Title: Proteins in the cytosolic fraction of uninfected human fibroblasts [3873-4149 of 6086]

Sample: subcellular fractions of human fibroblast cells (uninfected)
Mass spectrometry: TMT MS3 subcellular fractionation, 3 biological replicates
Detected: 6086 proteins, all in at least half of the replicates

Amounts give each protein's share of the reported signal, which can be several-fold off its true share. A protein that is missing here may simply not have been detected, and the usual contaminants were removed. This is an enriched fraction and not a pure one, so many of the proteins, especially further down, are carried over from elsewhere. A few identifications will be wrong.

Cyclin-dependent kinase 2-interacting protein (CINP) [Q9BW66]: 34 ppm, usual location: nucleus; G-protein-signaling modulator 2 (GPSM2) [P81274]: 34 ppm, usual location: cytoplasm and cell cortex; Opioid growth factor receptor-like protein 1 (OGFRL1) [Q5TC84]: 34 ppm; Protein Wnt-5b (WNT5B) [Q9H1J7]: 34 ppm, usual location: secreted and extracellular space; Serine/threonine-protein kinase Nek4 (NEK4) [P51957]: 34 ppm, usual location: cell projection and cilium; Receptor-type tyrosine-protein phosphatase kappa (PTPRK) [Q15262]: 34 ppm, usual location: cell junction and adherens junction; Metalloproteinase inhibitor 3 (TIMP3) [P35625]: 34 ppm, usual location: secreted and extracellular space; GPI-anchor transamidase component PIGT (PIGT) [Q969N2]: 34 ppm, usual location: endoplasmic reticulum; Protein unc-119 homolog A (UNC119) [Q13432]: 34 ppm, usual location: cytoplasm and cytoskeleton; Mitochondrial disaggregase (CLPB) [Q9H078]: 34 ppm, usual location: mitochondrion; Calcineurin B homologous protein 1 (CHP1) [Q99653]: 34 ppm, usual location: nucleus and cytoplasm; DNA-directed RNA polymerase II subunit RPB7 (POLR2G) [P62487]: 34 ppm, usual location: nucleus; Atlastin-1 (ATL1) [Q8WXF7]: 34 ppm, usual location: endoplasmic reticulum and Golgi; Lactadherin (MFGE8) [Q08431]: 34 ppm, usual location: membrane and secreted; Diacylglycerol lipase-beta (DAGLB) [Q8NCG7]: 34 ppm, usual location: cell membrane; Cytochrome c oxidase subunit 5A, mitochondrial (COX5A) [P20674]: 34 ppm, usual location: mitochondrion; Isochorismatase domain-containing protein 1 (ISOC1) [Q96CN7]: 34 ppm; Heterogeneous nuclear ribonucleoprotein H2 (HNRNPH2) [P55795]: 34 ppm, usual location: nucleus and nucleoplasm; Serine/threonine-protein kinase ATR (ATR) [Q13535]: 34 ppm, usual location: nucleus and chromosome; Ribose-phosphate pyrophosphokinase 3 (PRPS1L1) [P21108]: 34 ppm; RNA polymerase-associated protein LEO1 (LEO1) [Q8WVC0]: 34 ppm, usual location: nucleus; Integrator complex subunit 6 (INTS6) [Q9UL03]: 34 ppm, usual location: nucleus and chromosome; REST corepressor 1 (RCOR1) [Q9UKL0]: 34 ppm, usual location: nucleus; tRNA (cytosine(72)-C(5))-methyltransferase NSUN6 (NSUN6) [Q8TEA1]: 34 ppm, usual location: cytoplasm; Kelch repeat and BTB domain-containing protein 2 (KBTBD2) [Q8IY47]: 34 ppm; Spermatogenesis-associated serine-rich protein 2 (SPATS2) [Q86XZ4]: 34 ppm, usual location: cytoplasm; Fos-related antigen 1 (FOSL1) [P15407]: 34 ppm, usual location: nucleus.
Interferon regulatory factor 2-binding protein 2 (IRF2BP2) [Q7Z5L9]: 34 ppm, usual location: cytoplasm and nucleus; Golgi membrane protein 1 (GOLM1) [Q8NBJ4]: 34 ppm, usual location: Golgi; Small ribosomal subunit protein uS9m (MRPS9) [P82933]: 34 ppm, usual location: mitochondrion; Acylphosphatase-2 (ACYP2) [P14621]: 34 ppm; RNA polymerase II elongation factor ELL (ELL) [P55199]: 34 ppm, usual location: nucleus and cajal body; Tyrosine-protein kinase Fer (FER) [P16591]: 34 ppm, usual location: cytoplasm and cytoskeleton; COMM domain-containing protein 6 (COMMD6) [Q7Z4G1]: 33 ppm, usual location: nucleus and cytoplasm; Cyclic GMP-AMP synthase (CGAS) [Q8N884]: 33 ppm, usual location: nucleus and chromosome; ADAMTS-like protein 1 (ADAMTSL1) [Q8N6G6]: 33 ppm, usual location: secreted and extracellular space; Phospholipid-transporting ATPase IF (ATP11B) [Q9Y2G3]: 33 ppm, usual location: recycling endosome membrane and early endosome; KH domain-containing RNA-binding protein QKI (QKI) [Q96PU8]: 33 ppm, usual location: nucleus and cytoplasm; Saccharopine dehydrogenase-like oxidoreductase (SCCPDH) [Q8NBX0]: 33 ppm; Transcription factor HIVEP2 (HIVEP2) [P31629]: 33 ppm, usual location: nucleus; DnaJ homolog subfamily B member 2 (DNAJB2) [P25686]: 33 ppm, usual location: cytoplasm and nucleus; 28S rRNA (cytosine-C(5))-methyltransferase (NSUN5) [Q96P11]: 33 ppm, usual location: nucleus and nucleolus; RNA-binding protein 5 (RBM5) [P52756]: 33 ppm, usual location: nucleus; Probable RNA/DNA demethylase ALKBH6 (ALKBH6) [Q3KRA9]: 33 ppm, usual location: cytoplasm and nucleus; Pre-mRNA-processing factor 17 (CDC40) [O60508]: 33 ppm, usual location: nucleus; Long-chain fatty acid transport protein 4 (SLC27A4) [Q6P1M0]: 33 ppm, usual location: endoplasmic reticulum; Phosphatidylinositol 4,5-bisphosphate 3-kinase catalytic subunit beta isoform (PIK3CB) [P42338]: 33 ppm, usual location: cytoplasm and nucleus; Partner of Y14 and mago (PYM1) [Q9BRP8]: 33 ppm, usual location: cytoplasm and nucleus; Phosphoprotein associated with glycosphingolipid-enriched microdomains 1 (PAG1) [Q9NWQ8]: 33 ppm, usual location: cell membrane; Ubiquitin-associated domain-containing protein 1 (UBAC1) [Q9BSL1]: 33 ppm, usual location: cytoplasm; Zinc finger protein 318 (ZNF318) [Q5VUA4]: 33 ppm, usual location: nucleus; E3 ubiquitin-protein ligase HACE1 (HACE1) [Q8IYU2]: 33 ppm, usual location: Golgi and cytoplasm; DDB1- and CUL4-associated factor 13 (DCAF13) [Q9NV06]: 33 ppm, usual location: nucleus and nucleolus; Ribosomal protein S6 kinase delta-1 (RPS6KC1) [Q96S38]: 33 ppm, usual location: cytoplasm and membrane.
Transcription and mRNA export factor ENY2 (ENY2) [Q9NPA8]: 33 ppm, usual location: nucleus and nucleoplasm; Ras-related protein Rab-13 (RAB13) [P51153]: 33 ppm, usual location: cell membrane and cytoplasmic vesicle membrane; GATOR2 complex protein WDR59 (WDR59) [Q6PJI9]: 33 ppm, usual location: lysosome; Insulin-like growth factor-binding protein 7 (IGFBP7) [Q16270]: 33 ppm, usual location: secreted; Ribonuclease H2 subunit B (RNASEH2B) [Q5TBB1]: 33 ppm, usual location: nucleus; Serine--tRNA ligase, mitochondrial (SARS2) [Q9NP81]: 33 ppm, usual location: mitochondrion; Protein BUD31 homolog (BUD31) [P41223]: 33 ppm, usual location: nucleus; Diacylglycerol kinase zeta (DGKZ) [Q13574]: 33 ppm, usual location: nucleus and cytoplasm; RNA-binding protein EWS (EWSR1) [Q01844]: 33 ppm, usual location: nucleus and cytoplasm; 2-oxoisovalerate dehydrogenase subunit beta, mitochondrial (BCKDHB) [P21953]: 33 ppm, usual location: mitochondrion; Endoplasmic reticulum protein SC65 (P3H4) [Q92791]: 33 ppm, usual location: endoplasmic reticulum; Peptidyl-prolyl cis-trans isomerase C (PPIC) [P45877]: 33 ppm, usual location: cytoplasm; Dermatan-sulfate epimerase (DSE) [Q9UL01]: 33 ppm, usual location: endoplasmic reticulum and Golgi; Serine/arginine-rich splicing factor 8 (SRSF8) [Q9BRL6]: 33 ppm, usual location: nucleus; Sorting nexin-33 (SNX33) [Q8WV41]: 33 ppm, usual location: cytoplasm and cytosol; MAP/microtubule affinity-regulating kinase 3 (MARK3) [P27448]: 33 ppm, usual location: cell membrane and cell projection; Armadillo repeat-containing X-linked protein 1 (ARMCX1) [Q9P291]: 33 ppm, usual location: mitochondrion; Phospholipid-transporting ATPase IG (ATP11C) [Q8NB49]: 33 ppm, usual location: cell membrane and endoplasmic reticulum; Anaphase-promoting complex subunit 10 (ANAPC10) [Q9UM13]: 33 ppm; Integrator complex subunit 7 (INTS7) [Q9NVH2]: 33 ppm, usual location: nucleus and chromosome; Inositol polyphosphate-4-phosphatase type I A (INPP4A) [Q96PE3]: 33 ppm, usual location: early endosome membrane and recycling endosome membrane; HAUS augmin-like complex subunit 8 (HAUS8) [Q9BT25]: 33 ppm, usual location: cytoplasm and cytoskeleton; Zinc finger MYM-type protein 2 (ZMYM2) [Q9UBW7]: 33 ppm, usual location: nucleus; Mitogen-activated protein kinase-binding protein 1 (MAPKBP1) [O60336]: 33 ppm, usual location: cytoplasm and nucleus; Structural maintenance of chromosomes protein 6 (SMC6) [Q96SB8]: 33 ppm, usual location: nucleus and chromosome; Nonsense-mediated mRNA decay factor SMG5 (SMG5) [Q9UPR3]: 32 ppm, usual location: cytoplasm and nucleus; Pre-mRNA-splicing factor RBM22 (RBM22) [Q9NW64]: 32 ppm, usual location: nucleus and cytoplasm.
Collagen alpha-2(IV) chain (COL4A2) [P08572]: 32 ppm, usual location: secreted and extracellular space; Stimulator of interferon genes protein (STING1) [Q86WV6]: 32 ppm, usual location: endoplasmic reticulum and cytoplasm; AP-5 complex subunit mu-1 (AP5M1) [Q9H0R1]: 32 ppm, usual location: cytoplasm and cytosol; Zinc fingers and homeoboxes protein 3 (ZHX3) [Q9H4I2]: 32 ppm, usual location: nucleus; Serine beta-lactamase-like protein LACTB, mitochondrial (LACTB) [P83111]: 32 ppm, usual location: mitochondrion; Armadillo repeat-containing protein 1 (ARMC1) [Q9NVT9]: 32 ppm, usual location: cytoplasm and mitochondrion; Putative lipid scramblase CLPTM1 (CLPTM1) [O96005]: 32 ppm, usual location: membrane; Calcium uptake protein 1, mitochondrial (MICU1) [Q9BPX6]: 32 ppm, usual location: mitochondrion; Maspardin (SPG21) [Q9NZD8]: 32 ppm, usual location: cytoplasm and cytosol; Zinc finger protein 644 (ZNF644) [Q9H582]: 32 ppm, usual location: nucleus; Chromatin accessibility complex protein 1 (CHRAC1) [Q9NRG0]: 32 ppm, usual location: nucleus; PTB domain-containing engulfment adapter protein 1 (GULP1) [Q9UBP9]: 32 ppm, usual location: cytoplasm; Amyloid-beta A4 precursor protein-binding family A member 2 (APBA2) [Q99767]: 32 ppm; DDB1- and CUL4-associated factor 16 (DCAF16) [Q9NXF7]: 32 ppm, usual location: nucleus; DNA-directed RNA polymerase II subunit RPB9 (POLR2I) [P36954]: 32 ppm, usual location: nucleus and nucleolus; RNA-binding protein 34 (RBM34) [P42696]: 32 ppm, usual location: nucleus and nucleolus; Protein C-ets-1 (ETS1) [P14921]: 32 ppm, usual location: nucleus and cytoplasm; Protein FRG1 (FRG1) [Q14331]: 32 ppm, usual location: nucleus and cajal body; U3 small nucleolar RNA-interacting protein 2 (RRP9) [O43818]: 32 ppm, usual location: nucleus and nucleolus; Polycomb protein EED (EED) [O75530]: 32 ppm, usual location: nucleus and chromosome; Centromere protein H (CENPH) [Q9H3R5]: 32 ppm, usual location: nucleus and chromosome; Histone chaperone ASF1A (ASF1A) [Q9Y294]: 32 ppm, usual location: nucleus and chromosome; Proto-oncogene tyrosine-protein kinase Src (SRC) [P12931]: 32 ppm, usual location: cell membrane and mitochondrion; Protein FAM193A (FAM193A) [P78312]: 32 ppm; CREB-regulated transcription coactivator 3 (CRTC3) [Q6UUV7]: 32 ppm, usual location: nucleus and cytoplasm; PRA1 family protein 3 (ARL6IP5) [O75915]: 32 ppm, usual location: endoplasmic reticulum and cell membrane; Zinc finger protein ubi-d4 (DPF2) [Q92785]: 32 ppm, usual location: nucleus and cytoplasm.
Probable arginine--tRNA ligase, mitochondrial (RARS2) [Q5T160]: 32 ppm, usual location: mitochondrion; Cip1-interacting zinc finger protein (CIZ1) [Q9ULV3]: 32 ppm, usual location: nucleus; Suppressor of tumorigenicity 7 protein (ST7) [Q9NRC1]: 32 ppm, usual location: membrane; 1-phosphatidylinositol 4,5-bisphosphate phosphodiesterase delta-3 (PLCD3) [Q8N3E9]: 32 ppm, usual location: membrane and cytoplasm; Guanine nucleotide-binding protein subunit alpha-13 (GNA13) [Q14344]: 32 ppm, usual location: cell membrane and melanosome; Collagen alpha-1(II) chain (COL2A1) [P02458]: 32 ppm, usual location: secreted and extracellular space; Protein-tyrosine sulfotransferase 1 (TPST1) [O60507]: 32 ppm, usual location: Golgi; Phosphatidylserine lipase ABHD16A (ABHD16A) [O95870]: 32 ppm, usual location: membrane; Zinc finger protein 512 (ZNF512) [Q96ME7]: 32 ppm, usual location: nucleus; Putative RNA polymerase II subunit B1 CTD phosphatase RPAP2 (RPAP2) [Q8IXW5]: 32 ppm, usual location: cytoplasm and nucleus; Homologous recombination OB-fold protein (HROB) [Q8N3J3]: 32 ppm, usual location: nucleus and chromosome; Palmitoyl-protein thioesterase 1 (PPT1) [P50897]: 32 ppm, usual location: lysosome and secreted; Torsin-4A (TOR4A) [Q9NXH8]: 32 ppm, usual location: membrane; Stromal cell-derived factor 2-like protein 1 (SDF2L1) [Q9HCN8]: 32 ppm, usual location: endoplasmic reticulum; Aurora kinase B (AURKB) [Q96GD4]: 32 ppm, usual location: nucleus and chromosome; Chloride channel CLIC-like protein 1 (CLCC1) [Q96S66]: 32 ppm, usual location: endoplasmic reticulum; ADP/ATP translocase 4 (SLC25A31) [Q9H0C2]: 32 ppm, usual location: mitochondrion and membrane; AT-rich interactive domain-containing protein 4B (ARID4B) [Q4LE39]: 32 ppm, usual location: nucleus and cytoplasm; Epididymis-specific alpha-mannosidase (MAN2B2) [Q9Y2E5]: 32 ppm, usual location: secreted; Coiled-coil domain-containing protein 9B (CCDC9B) [Q6ZUT6]: 32 ppm; Biogenesis of lysosome-related organelles complex 1 subunit 4 (BLOC1S4) [Q9NUP1]: 32 ppm, usual location: cytoplasm; NF-kappa-B inhibitor-interacting Ras-like protein 2 (NKIRAS2) [Q9NYR9]: 32 ppm, usual location: cytoplasm; Homeobox protein SIX4 (SIX4) [Q9UIU6]: 32 ppm, usual location: nucleus and cytoplasm; Rab-like protein 3 (RABL3) [Q5HYI8]: 32 ppm; N-alpha-acetyltransferase 40 (NAA40) [Q86UY6]: 32 ppm, usual location: cytoplasm and nucleus; ATP-dependent DNA helicase DDX31 (DDX31) [Q9H8H2]: 32 ppm, usual location: nucleus and nucleolus; Small ribosomal subunit protein mS40 (MRPS18B) [Q9Y676]: 32 ppm, usual location: mitochondrion.
Ethanolamine kinase 1 (ETNK1) [Q9HBU6]: 32 ppm, usual location: cytoplasm; NADH dehydrogenase [ubiquinone] flavoprotein 3, mitochondrial (NDUFV3) [P56181]: 32 ppm, usual location: mitochondrion; DnaJ homolog subfamily C member 17 (DNAJC17) [Q9NVM6]: 32 ppm, usual location: cytoplasm and nucleus; Lipoamide acyltransferase component of branched-chain alpha-keto acid dehydrogenase complex, mitochondrial (DBT) [P11182]: 31 ppm, usual location: mitochondrion; Kelch repeat and BTB domain-containing protein 4 (KBTBD4) [Q9NVX7]: 31 ppm; Biogenesis of lysosome-related organelles complex 1 subunit 6 (BLOC1S6) [Q9UL45]: 31 ppm, usual location: cytoplasm and membrane; THO complex subunit 5 (THOC5) [Q13769]: 31 ppm, usual location: nucleus and cytoplasm; Secretory carrier-associated membrane protein 3 (SCAMP3) [O14828]: 31 ppm, usual location: membrane; Protein archease (ZBTB8OS) [Q8IWT0]: 31 ppm; Chaperone Ric-8B (RIC8B) [Q9NVN3]: 31 ppm, usual location: cytoplasm and cell cortex; Volume-regulated anion channel subunit LRRC8A (LRRC8A) [Q8IWT6]: 31 ppm, usual location: cell membrane and lysosome; 72 kDa type IV collagenase (MMP2) [P08253]: 31 ppm, usual location: secreted and extracellular space; Trinucleotide repeat-containing gene 6C protein (TNRC6C) [Q9HCJ0]: 31 ppm; Melanophilin (MLPH) [Q9BV36]: 31 ppm, usual location: cytoplasm; Small ribosomal subunit protein mS31 (MRPS31) [Q92665]: 31 ppm, usual location: mitochondrion; Volume-regulated anion channel subunit LRRC8C (LRRC8C) [Q8TDW0]: 31 ppm, usual location: cell membrane and endoplasmic reticulum; Tyrosine-protein phosphatase non-receptor type 2 (PTPN2) [P17706]: 31 ppm, usual location: endoplasmic reticulum and nucleus; Membrane-associated guanylate kinase, WW and PDZ domain-containing protein 1 (MAGI1) [Q96QZ7]: 31 ppm, usual location: cell junction and tight junction; AP-4 complex subunit beta-1 (AP4B1) [Q9Y6B7]: 31 ppm, usual location: Golgi; Fanconi anemia group D2 protein (FANCD2) [Q9BXW9]: 31 ppm, usual location: nucleus; Helicase ARIP4 (RAD54L2) [Q9Y4B4]: 31 ppm, usual location: nucleus; Large ribosomal subunit protein bL9m (MRPL9) [Q9BYD2]: 31 ppm, usual location: mitochondrion; Transcriptional repressor protein YY1 (YY1) [P25490]: 31 ppm, usual location: nucleus; F-box only protein 42 (FBXO42) [Q6P3S6]: 31 ppm; Ras-related protein Rab-8B (RAB8B) [Q92930]: 31 ppm, usual location: cell membrane and cytoplasmic vesicle; M-phase phosphoprotein 6 (MPHOSPH6) [Q99547]: 31 ppm, usual location: nucleus and nucleolus; Transcription intermediary factor 1-alpha (TRIM24) [O15164]: 31 ppm, usual location: nucleus and cytoplasm.
Amyloid beta precursor protein binding family B member 1 (APBB1) [O00213]: 31 ppm, usual location: cell membrane and cytoplasm; Pyrroline-5-carboxylate reductase 1, mitochondrial (PYCR1) [P32322]: 31 ppm, usual location: mitochondrion; Pre-mRNA cleavage complex 2 protein Pcf11 (PCF11) [O94913]: 31 ppm, usual location: nucleus; Nuclear valosin-containing protein-like (NVL) [O15381]: 31 ppm, usual location: nucleus and nucleoplasm; DNA-directed RNA polymerase, mitochondrial (POLRMT) [O00411]: 31 ppm, usual location: mitochondrion; Phosphatidylinositol 4-kinase type 2-beta (PI4K2B) [Q8TCG2]: 31 ppm, usual location: cytoplasm and cytosol; Ras-related protein Rab-9A (RAB9A) [P51151]: 31 ppm, usual location: cell membrane and endoplasmic reticulum; S-phase kinase-associated protein 2 (SKP2) [Q13309]: 31 ppm, usual location: cytoplasm and nucleus; Ragulator complex protein LAMTOR5 (LAMTOR5) [O43504]: 31 ppm, usual location: lysosome and cytoplasm; Roundabout homolog 1 (ROBO1) [Q9Y6N7]: 31 ppm, usual location: cell membrane and cell projection; DNA-directed RNA polymerase III subunit RPC6 (POLR3F) [Q9H1D9]: 31 ppm, usual location: nucleus; Zinc finger CCCH domain-containing protein 13 (ZC3H13) [Q5T200]: 31 ppm, usual location: nucleus and nucleoplasm; Type II inositol 1,4,5-trisphosphate 5-phosphatase (INPP5B) [P32019]: 31 ppm, usual location: cytoplasm and cytosol; Protein NipSnap homolog 1 (NIPSNAP1) [Q9BPW8]: 31 ppm, usual location: mitochondrion; Hydroxymethylglutaryl-CoA lyase, mitochondrial (HMGCL) [P35914]: 31 ppm, usual location: mitochondrion and peroxisome; Annexin A3 (ANXA3) [P12429]: 31 ppm; Membrane-associated guanylate kinase, WW and PDZ domain-containing protein 3 (MAGI3) [Q5TCQ9]: 31 ppm, usual location: cell membrane and cell junction; Cytoplasmic polyadenylation element-binding protein 2 (CPEB2) [Q7Z5Q1]: 31 ppm, usual location: cytoplasm; E3 SUMO-protein ligase ZNF451 (ZNF451) [Q9Y4E5]: 31 ppm, usual location: nucleus and pml body; Histone deacetylase 4 (HDAC4) [P56524]: 31 ppm, usual location: nucleus and cytoplasm; tRNA methyltransferase 10 homolog A (TRMT10A) [Q8TBZ6]: 31 ppm, usual location: nucleus and nucleolus; RNA polymerase II subunit A C-terminal domain phosphatase SSU72 (SSU72) [Q9NP77]: 31 ppm, usual location: nucleus and cytoplasm; Transient receptor potential cation channel subfamily V member 2 (TRPV2) [Q9Y5S1]: 31 ppm, usual location: cell membrane and cytoplasm; Zinc finger CCCH-type with G patch domain-containing protein (ZGPAT) [Q8N5A5]: 31 ppm, usual location: nucleus; Tetratricopeptide repeat protein 17 (TTC17) [Q96AE7]: 31 ppm, usual location: cytoplasm and cell membrane; AT-rich interactive domain-containing protein 5B (ARID5B) [Q14865]: 31 ppm, usual location: nucleus; Pterin-4-alpha-carbinolamine dehydratase (PCBD1) [P61457]: 31 ppm, usual location: cytoplasm and nucleus.
DNA polymerase epsilon subunit 4 (POLE4) [Q9NR33]: 31 ppm, usual location: nucleus; Vacuolar protein sorting-associated protein 37C (VPS37C) [A5D8V6]: 30 ppm, usual location: late endosome membrane; DNA-directed RNA polymerase II subunit RPB11-a (POLR2J) [P52435]: 30 ppm, usual location: nucleus; Bromodomain-containing protein 8 (BRD8) [Q9H0E9]: 30 ppm, usual location: nucleus; Armadillo repeat-containing X-linked protein 2 (ARMCX2) [Q7L311]: 30 ppm, usual location: mitochondrion; Lysosomal Pro-X carboxypeptidase (PRCP) [P42785]: 30 ppm, usual location: lysosome; Ras-related protein Rab-35 (RAB35) [Q15286]: 30 ppm, usual location: cell membrane and membrane; Integrin beta-5 (ITGB5) [P18084]: 30 ppm, usual location: cell membrane; Large ribosomal subunit protein uL22m (MRPL22) [Q9NWU5]: 30 ppm, usual location: mitochondrion; Squalene synthase (FDFT1) [P37268]: 30 ppm, usual location: endoplasmic reticulum; ATP-dependent RNA helicase DHX33 (DHX33) [Q9H6R0]: 30 ppm, usual location: nucleus and nucleolus; LRP chaperone MESD (MESD) [Q14696]: 30 ppm, usual location: endoplasmic reticulum; Prostaglandin E synthase 2 (PTGES2) [Q9H7Z7]: 30 ppm, usual location: Golgi and cytoplasm; Intraflagellar transport protein 80 homolog (IFT80) [Q9P2H3]: 30 ppm, usual location: cytoplasm and cytoskeleton; ER degradation-enhancing alpha-mannosidase-like protein 3 (EDEM3) [Q9BZQ6]: 30 ppm, usual location: endoplasmic reticulum; Zinc finger MYM-type protein 1 (ZMYM1) [Q5SVZ6]: 30 ppm, usual location: nucleus; Myotubularin (MTM1) [Q13496]: 30 ppm, usual location: cytoplasm and cell membrane; Cyclin-dependent kinase 12 (CDK12) [Q9NYV4]: 30 ppm, usual location: nucleus; Kelch-like ECH-associated protein 1 (KEAP1) [Q14145]: 30 ppm, usual location: cytoplasm and nucleus; tRNA:m(4)X modification enzyme TRM13 homolog (TRMT13) [Q9NUP7]: 30 ppm; Leucine-rich repeat and calponin homology domain-containing protein 4 (LRCH4) [O75427]: 30 ppm, usual location: cell membrane; N-acetyltaurine hydrolase (PTER) [Q96BW5]: 30 ppm, usual location: cytoplasm and cytosol; E3 ubiquitin-protein ligase RNF115 (RNF115) [Q9Y4L5]: 30 ppm, usual location: cytoplasm and nucleus; Rho GTPase-activating protein 28 (ARHGAP28) [Q9P2N2]: 30 ppm; AF4/FMR2 family member 4 (AFF4) [Q9UHB7]: 30 ppm, usual location: nucleus and chromosome; E3 ubiquitin-protein ligase TRIM65 (TRIM65) [Q6PJ69]: 30 ppm, usual location: cytoplasm; Phosphorylase b kinase gamma catalytic chain, liver/testis isoform (PHKG2) [P15735]: 30 ppm.
Anaphase-promoting complex subunit 16 (ANAPC16) [Q96DE5]: 30 ppm, usual location: cytoplasm and nucleus; Motile sperm domain-containing protein 2 (MOSPD2) [Q8NHP6]: 30 ppm, usual location: endoplasmic reticulum; Heme A synthase COX15 (COX15) [Q7KZN9]: 30 ppm, usual location: mitochondrion; Legumain (LGMN) [Q99538]: 30 ppm, usual location: lysosome; Peptidyl-prolyl cis-trans isomerase FKBP14 (FKBP14) [Q9NWM8]: 30 ppm, usual location: endoplasmic reticulum; Tissue factor pathway inhibitor 2 (TFPI2) [P48307]: 30 ppm, usual location: secreted; Nuclear respiratory factor 1 (NRF1) [Q16656]: 30 ppm, usual location: nucleus; Pleckstrin homology-like domain family A member 3 (PHLDA3) [Q9Y5J5]: 30 ppm, usual location: cytoplasm and membrane; N-sulphoglucosamine sulphohydrolase (SGSH) [P51688]: 30 ppm, usual location: lysosome; mRNA decay activator protein ZFP36L1 (ZFP36L1) [Q07352]: 30 ppm, usual location: nucleus and cytoplasm; AFG1-like ATPase (AFG1L) [Q8WV93]: 30 ppm, usual location: mitochondrion; F-box only protein 5 (FBXO5) [Q9UKT4]: 30 ppm, usual location: nucleus and cytoplasm; Sphingosine kinase 1 (SPHK1) [Q9NYA1]: 30 ppm, usual location: cytoplasm and nucleus; HAUS augmin-like complex subunit 5 (HAUS5) [O94927]: 30 ppm, usual location: cytoplasm and cytoskeleton; Paired mesoderm homeobox protein 2 (PRRX2) [Q99811]: 30 ppm, usual location: nucleus; Cyclic AMP-responsive element-binding protein 3-like protein 2 (CREB3L2) [Q70SY1]: 30 ppm, usual location: endoplasmic reticulum and nucleus; Receptor-type tyrosine-protein phosphatase S (PTPRS) [Q13332]: 30 ppm, usual location: cell membrane and cell projection; FK506-binding protein-like (FKBPL) [Q9UIM3]: 30 ppm; Protein O-mannose kinase (POMK) [Q9H5K3]: 30 ppm, usual location: endoplasmic reticulum; Disks large homolog 3 (DLG3) [Q92796]: 30 ppm; Cell surface hyaluronidase CEMIP2 (CEMIP2) [Q9UHN6]: 30 ppm, usual location: cell membrane; Histone-lysine N-methyltransferase EHMT1 (EHMT1) [Q9H9B1]: 30 ppm, usual location: nucleus and chromosome; Beta-1,4-galactosyltransferase 4 (B4GALT4) [O60513]: 30 ppm, usual location: Golgi and secreted; Complement C4-A (C4A) [P0C0L4]: 30 ppm, usual location: secreted and synapse; Ankyrin repeat and SAM domain-containing protein 3 (ANKS3) [Q6ZW76]: 30 ppm, usual location: cell projection and cilium; Lysyl oxidase homolog 3 (LOXL3) [P58215]: 30 ppm, usual location: secreted and extracellular space; Intraflagellar transport protein 57 homolog (IFT57) [Q9NWB7]: 30 ppm, usual location: cell projection and cilium.
Alpha-N-acetylgalactosaminidase (NAGA) [P17050]: 30 ppm, usual location: lysosome; GPI-anchor transamidase component PIGS (PIGS) [Q96S52]: 30 ppm, usual location: endoplasmic reticulum; Mitotic spindle assembly checkpoint protein MAD2A (MAD2L1) [Q13257]: 30 ppm, usual location: nucleus and chromosome; DNA topoisomerase 3-alpha (TOP3A) [Q13472]: 30 ppm, usual location: mitochondrion; Serine/threonine-protein kinase VRK2 (VRK2) [Q86Y07]: 30 ppm, usual location: cytoplasm and endoplasmic reticulum; HAUS augmin-like complex subunit 1 (HAUS1) [Q96CS2]: 30 ppm, usual location: cytoplasm and cytoskeleton; Protein FAM98B (FAM98B) [Q52LJ0]: 30 ppm, usual location: nucleus and cytoplasm; Sorting nexin-25 (SNX25) [Q9H3E2]: 30 ppm, usual location: endosome membrane; Elongation factor Ts, mitochondrial (TSFM) [P43897]: 30 ppm, usual location: mitochondrion; Ribonuclease P protein subunit p38 (RPP38) [P78345]: 30 ppm, usual location: nucleus and nucleolus; HMG box transcription factor BBX (BBX) [Q8WY36]: 30 ppm, usual location: nucleus; Probable aminopeptidase NPEPL1 (NPEPL1) [Q8NDH3]: 30 ppm; Polyamine-transporting ATPase 13A3 (ATP13A3) [Q9H7F0]: 30 ppm, usual location: recycling endosome membrane and early endosome membrane; Tumor protein D53 (TPD52L1) [Q16890]: 29 ppm; tRNA selenocysteine 1-associated protein 1 (TRNAU1AP) [Q9NX07]: 29 ppm, usual location: nucleus and cytoplasm; SRA stem-loop-interacting RNA-binding protein, mitochondrial (SLIRP) [Q9GZT3]: 29 ppm, usual location: mitochondrion and nucleus; Insulin receptor (INSR) [P06213]: 29 ppm, usual location: cell membrane and late endosome; Zinc finger and BTB domain-containing protein 11 (ZBTB11) [O95625]: 29 ppm, usual location: nucleus and nucleolus; Serine protease FAM111A (FAM111A) [Q96PZ2]: 29 ppm, usual location: nucleus and chromosome; RalA-binding protein 1 (RALBP1) [Q15311]: 29 ppm, usual location: cell membrane and cytoplasm; LysM and putative peptidoglycan-binding domain-containing protein 2 (LYSMD2) [Q8IV50]: 29 ppm; Myocardin-related transcription factor A (MRTFA) [Q969V6]: 29 ppm, usual location: cytoplasm and nucleus; Protein-tyrosine sulfotransferase 2 (TPST2) [O60704]: 29 ppm, usual location: Golgi; Large ribosomal subunit protein mL45 (MRPL45) [Q9BRJ2]: 29 ppm, usual location: mitochondrion; Nuclear cap-binding protein subunit 2 (NCBP2) [P52298]: 29 ppm, usual location: nucleus and cytoplasm; OCIA domain-containing protein 1 (OCIAD1) [Q9NX40]: 29 ppm, usual location: endosome; DNA repair endonuclease XPF (ERCC4) [Q92889]: 29 ppm, usual location: nucleus and chromosome.
Protein S100-A16 (S100A16) [Q96FQ6]: 29 ppm, usual location: nucleus and nucleolus; DENN domain-containing protein 5B (DENND5B) [Q6ZUT9]: 29 ppm, usual location: membrane; ATP-dependent RNA helicase DDX51 (DDX51) [Q8N8A6]: 29 ppm, usual location: nucleus and nucleolus; Roquin-1 (RC3H1) [Q5TC82]: 29 ppm, usual location: cytoplasm and p-body; E3 ubiquitin-protein ligase MIB2 (MIB2) [Q96AX9]: 29 ppm, usual location: cytoplasm and endosome; R3H domain-containing protein 1 (R3HDM1) [Q15032]: 29 ppm; Gem-associated protein 8 (GEMIN8) [Q9NWZ8]: 29 ppm, usual location: nucleus and gem.